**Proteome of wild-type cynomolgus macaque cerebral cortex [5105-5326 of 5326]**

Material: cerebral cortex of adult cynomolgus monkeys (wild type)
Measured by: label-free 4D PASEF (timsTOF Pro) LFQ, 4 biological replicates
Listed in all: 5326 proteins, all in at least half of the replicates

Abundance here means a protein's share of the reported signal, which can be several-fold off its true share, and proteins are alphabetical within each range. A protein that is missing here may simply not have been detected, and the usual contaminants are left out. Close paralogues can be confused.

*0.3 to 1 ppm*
A0A2K5WXF7 – Testis cDNA clone: QtsA-12665, similar to human thyroid hormone receptor interactor 10 (TRIP10)
A0A7N9C748 – Ig-like domain-containing protein
A0A7N9CQF5 – Ig-like domain-containing protein
A0A7N9CTH0 – Cytochrome b-c1 complex subunit Rieske, mitochondrial
A0A7N9D3N0 – Ig-like domain-containing protein
A0A8J8XNL2 – Testis cDNA clone: QtsA-13872, similar to human potassium inwardly-rectifying channel, subfamily J,member 16 (KCNJ16), transcript variant 3
AEBP1 – AE binding protein 1
ALOX5 – Arachidonate 5-lipoxygenase
AMBP – Protein AMBP
AMDHD2 – N-acetylglucosamine-6-phosphate deacetylase
ANO6 – Anoctamin
AP4B1 – AP complex subunit beta
APAF1 – Apoptotic peptidase activating factor 1
APOBEC2 – Apolipoprotein B mRNA editing enzyme catalytic subunit 2
APOC1B/APOC1A – Apolipoprotein C-I, basic form
AQP4 – Aquaporin 4
ARFGAP3 – ADP-ribosylation factor GTPase-activating protein 3
ATP2A3 – Calcium-transporting ATPase
BBS1 – Bardet-Biedl syndrome 1
BCL11A – BAF chromatin remodeling complex subunit BCL11A
C1S – Complement C1s
CALCA – Calcitonin related polypeptide alpha
CAPRIN2 – Caprin family member 2
CAPS – Calcyphosine
CD34 – CD34 molecule
CDH4 – Cadherin 4
CFAP410 – Cilia and flagella associated protein 410
CHAT – Choline O-acetyltransferase
CLGN – Testis cDNA clone: QtsA-11027, similar to human calmegin (CLGN)
CTCF – CCCTC-binding factor
CYP51A1 – Lanosterol 14-alpha demethylase
DENND5A – DENN domain containing 5A
ECE2 – Endothelin converting enzyme 2
ECHDC2 – Enoyl-CoA hydratase domain containing 2
EGM_00719 – VWFA domain-containing protein
EGM_00927 – Potassium voltage-gated channel subfamily A member 3
EGM_01155 – Ephrin RBD domain-containing protein
EGM_01212 – SRCR domain-containing protein
EGM_01264 – Calsequestrin
EGM_01839 – ATP-binding cassette sub-family B member 10, mitochondrial
EGM_03503 – tryptophan 5-monooxygenase
EGM_03759 – EF-hand domain-containing protein
EGM_04118 – ITPR-interacting domain-containing protein
EGM_04176 – Uncharacterized protein
EGM_04292 – Peroxisomal trans-2-enoyl-CoA reductase
EGM_04449 – RAMP1 protein
EGM_04567 – phosphatidate phosphatase
EGM_04740 – RNA helicase
EGM_05290 – Troponin T, fast skeletal muscle
EGM_06005 – FCH and double SH3 domains protein 2
EGM_06549 – Dopamine beta-hydroxylase
EGM_07232 – Alpha-2-antiplasmin
EGM_07517 – Ubiquitin carboxyl-terminal hydrolase
EGM_08079 – Beta-2-glycoprotein 1
EGM_08340 – Poly [ADP-ribose] polymerase
EGM_09251 – 3,5-cyclic-AMP phosphodiesterase
EGM_09950 – PH domain-containing protein
EGM_09982 – EF-hand domain-containing protein
EGM_11831 – Tumor necrosis factor receptor type 1-associated DEATH domain protein
EGM_11897 – RHD domain-containing protein
EGM_11910 – Thioredoxin-like protein
EGM_12111 – Integrin beta
EGM_12163 – Brain-specific antigen PCP-4
EGM_12367 – Brain-specific angiogenesis inhibitor 1-associated protein 2-like protein 1
EGM_12455 – Tyrosine-protein kinase BAZ1B
EGM_12630 – SLIT-ROBO Rho GTPase-activating protein 1
EGM_13043 – Ephrin type-B receptor 6
EGM_13085 – Retinoic acid receptor responder protein 2
EGM_13451 – Protein G4
EGM_14018 – SMB domain-containing protein
EGM_14572 – J domain-containing protein
EGM_14738 – Rho GTPase-activating protein 10
EGM_16113 – Bardet-Biedl syndrome 4 protein
EGM_16159 – Transcriptional corepressor Sin3a
EGM_16311 – COUP transcription factor 2
EGM_16479 – DDB1- and CUL4-associated factor 11
EGM_16667 – N-acetyltransferase domain-containing protein
EGM_18190 – Interferon induced protein with tetratricopeptide repeats 2
EGM_18220 – Retinol-binding protein 4
EGM_18379 – PH domain-containing protein
EGM_18411 – Mini-chromosome maintenance complex-binding protein
EGM_19913 – Large ribosomal subunit protein bL9m
EGM_20183 – Desmoplakin
EGM_20240 – MACPF domain-containing protein
EGM_20695 – WHIM1 domain-containing protein
EGM_20961 – HEAT repeat-containing protein 2
EML3 – EMAP like 3
EML6 – EMAP like 6
EPB42 – Erythrocyte membrane protein band 4.2
ERBB3 – Receptor protein-tyrosine kinase
FNDC3A – Fibronectin type III domain containing 3A
G7NZU4 – Macaca fascicularis brain cDNA clone: QmoA-10047, similar to human transcription factor SMIF (HSA275986), mRNA, RefSeq: NM_018403.2
G7PXJ2 – ADF-H domain-containing protein
GFRA1 – GDNF family receptor alpha-1
GJB6 – Gap junction protein
GLRB – Glycine receptor beta
HDGFL2 – HDGF like 2
IGFBP5 – Insulin-like growth factor-binding protein 5
ITGAX – Integrin subunit alpha X
ITPR2 – Inositol 1,4,5-trisphosphate receptor
KIAA1549 – KIAA1549
LAMA1 – Laminin subunit alpha 1
LPGAT1 – Lysophosphatidylglycerol acyltransferase 1
Mafa-DPA – MHC class II protein
Mafa-DRA – MHC class II protein
MASP1 – MBL associated serine protease 1
MATN2 – Matrilin 2
MFAP4 – Microfibril associated protein 4
MME – Membrane metalloendopeptidase
MRC1 – Mannose receptor C-type 1
MTO1 – 5-taurinomethyluridine-[tRNA] synthase subunit MTO1, mitochondrial
MYO9B – Myosin IXB
NCF2 – Neutrophil cytosolic factor 2
OAS3 – 2-5 oligoadenylate synthase
PAPSS2 – 3-phosphoadenosine 5-phosphosulfate synthase 2
PCBP4 – Poly(rC) binding protein 4
PDGFRA – Platelet-derived growth factor receptor alpha
PHYKPL – 5-phosphohydroxy-L-lysine phospho-lyase
PIGU – Phosphatidylinositol glycan anchor biosynthesis class U
PLAT – Plasminogen activator, tissue type
PLBD1 – Phospholipase B-like
PLEKHO1 – Pleckstrin homology domain containing O1
PLIN1 – Perilipin 1
PLIN4 – Perilipin 4
PLOD3 – procollagen-lysine 5-dioxygenase
POLR2C – RNA polymerase II subunit C
PPFIBP1 – PPFIA binding protein 1
PPIL4 – Peptidyl-prolyl cis-trans isomerase
PTBP3 – Polypyrimidine tract binding protein 3
PTGR1 – Prostaglandin reductase 1
PTK7 – Protein tyrosine kinase 7 (inactive)
PXN – Paxillin
PYCARD – Apoptosis-associated speck-like protein containing a CARD
QTRT1 – Queuine tRNA-ribosyltransferase catalytic subunit 1
RBFOX3 – RNA binding fox-1 homolog 3
RSL1D1 – Ribosomal L1 domain containing 1
RUSF1 – RUS family member 1
SCGN – Secretagogin
SERPINB5 – Serpin B5
SGCD – Sarcoglycan delta
SGSM2 – Small G protein signaling modulator 2
SLC6A5 – Transporter
SMARCB1 – SWI/SNF related, matrix associated, actin dependent regulator of chromatin, subfamily b, member 1
SOAT1 – Sterol O-acyltransferase 1
SPP1 – Secreted phosphoprotein 1
SULT1C4 – Sulfotransferase 1C4
TBC1D10A – TBC1 domain family member 10A
TCOF1 – Treacle ribosome biogenesis factor 1
TEP1 – Telomerase associated protein 1
TIMMDC1 – Translocase of inner mitochondrial membrane domain containing 1
TMEM68 – Transmembrane protein 68
TMTC3 – dolichyl-phosphate-mannose--protein mannosyltransferase
TNFAIP2 – TNF alpha induced protein 2
TNNC1 – Troponin C1, slow skeletal and cardiac type
VCPKMT – Valosin containing protein lysine methyltransferase
VPS13A – Intermembrane lipid transfer protein VPS13A
WBP11 – WW domain binding protein 11
ZBTB20 – Zinc finger and BTB domain containing 20

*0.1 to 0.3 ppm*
A0A805QYG0 – Tubulin alpha chain
A1BG – Alpha-1-B glycoprotein
AZU1 – Azurocidin 1
BACE1 – Beta-secretase 1
BTK – Tyrosine-protein kinase
C1R – Complement C1r subcomponent
CASP1 – Caspase 1
CDH19 – Cadherin 19
CNOT9 – CCR4-NOT transcription complex subunit 9
COBLL1 – Cordon-bleu WH2 repeat protein like 1
CTSG – Cathepsin G
EGM_00363 – PID domain-containing protein
EGM_02627 – heme oxygenase (biliverdin-producing)
EGM_03352 – Tetraspanin
EGM_05781 – Growth arrest-specific protein 2
EGM_07081 – Argininosuccinate synthase
EGM_07168 – Periodontal ligament-associated protein 1
EGM_07697 – Integrin alpha-2 domain-containing protein
EGM_09286 – Calponin
EGM_09561 – SUMO-activating enzyme subunit 2
EGM_14067 – Solute carrier family 35 member F1
EGM_14265 – O-phosphoseryl-tRNA(Sec) selenium transferase
EGM_16721 – Nesprin-2
EGM_16910 – Serpin domain-containing protein
EGM_17019 – LIM zinc-binding domain-containing protein
EGM_17276 – IkappaB kinase
EGM_17408 – Retinol dehydrogenase 10
EGM_17919 – Neuropilin
EGM_20809 – SH3 domain-containing protein
EXOG – Exo/endonuclease G
FAM114A1 – Family with sequence similarity 114 member A1
FCGR1A – High affinity immunoglobulin gamma Fc receptor I
FMNL3 – Formin like 3
G7PAR3 – Splicing factor arginine/serine-rich protein 5
GABRA2 – Gamma-aminobutyric acid receptor subunit alpha-2
GPR107 – G protein-coupled receptor 107
ICAM1 – Intercellular adhesion molecule 1
Mafa-DPB1 – MHC class II protein
MICAL1 – F-actin monooxygenase
MPO – Myeloperoxidase
MYBBP1A – MYB binding protein 1a
MYOC – Myocilin
NAGA – Alpha-galactosidase
OAS1 – 2-5 oligoadenylate synthase
PDIA5 – Protein disulfide isomerase family A member 5
PROS1 – Protein S
PTPN6 – Tyrosine-protein phosphatase non-receptor type
RECK – Reversion inducing cysteine rich protein with kazal motifs
RINT1 – RAD50 interactor 1
SGCB – Beta-sarcoglycan
SGCE – Epsilon-sarcoglycan
SLC5A11 – Solute carrier family 5 member 11
STK38 – Serine/threonine kinase 38
TRIM21 – RING-type E3 ubiquitin transferase
UACA – Uveal autoantigen with coiled-coil domains and ankyrin repeats

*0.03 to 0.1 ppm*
DAB2 – DAB adaptor protein 2
NELFA – Negative elongation factor complex member A
NIBAN1 – Niban apoptosis regulator 1
NRAS – NRAS proto-oncogene, GTPase
PDLIM2 – PDZ and LIM domain protein 2
PROZ – Protein Z, vitamin K dependent plasma glycoprotein
STEAP4 – STEAP4 metalloreductase

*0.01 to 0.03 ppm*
EGM_13463 – Epidermal growth factor-like protein 8
LXN – Latexin